**Mus musculus Triggering receptor expressed on myeloid cells 3 (Trem3)**

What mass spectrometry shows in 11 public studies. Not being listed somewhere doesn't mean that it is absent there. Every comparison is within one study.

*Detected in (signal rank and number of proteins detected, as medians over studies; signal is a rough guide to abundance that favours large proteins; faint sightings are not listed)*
• Hoxb8-derived neutrophils  #1500 of 3900 (1 study)
• lung neutrophils  #1700 of 4200 (1 study)
• bone marrow neutrophils  #1700 of 4000 (3 studies, 1200 to 1800)
• blood myeloid cells  #3000 of 6000 (1 study)
• bone marrow inflammatory monocytes  #3400 of 6700 (1 study)
• calvaria  #3000 of 4600 (1 study)
• pelvis  #3600 of 6100 (1 study)
• forearm bone  #4100 of 6400 (1 study)

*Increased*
• day 4 neutrophils vs day 0 progenitors, control cells, in neutrophils differentiated from mouse Hoxb8 cells for 4 days vs mouse Hoxb8 cell-derived progenitors, before differentiation: quantified only in d4 control (n=3)
• LPS (24 h) vs untreated, in wild type cells, in immortalized adult-derived mouse microglial (IMG) cells: 3.2x (n=3)
• LPS (24 h) vs untreated, in Kdm5b knockout cells, in immortalized adult-derived mouse microglial (IMG) cells: 2.5x (n=3)

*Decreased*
• GATA-2 -77 enhancer mutant vs wild type, in FACS-sorted blood progenitor cells from mice: 2.7x (n=3)
• methyl beta-cyclodextrin (24 h) vs vehicle, in membrane fraction of bone marrow cells from INR leukemic mice cultured ex vivo: 1.5x (n=3)
• Compound 27 Elovl1 inhibitor (7 days) vs vehicle, in membrane fraction of bone marrow cells from INR leukemic mice co-cultured with bone marrow endothelial cells: 2.5x (n=3)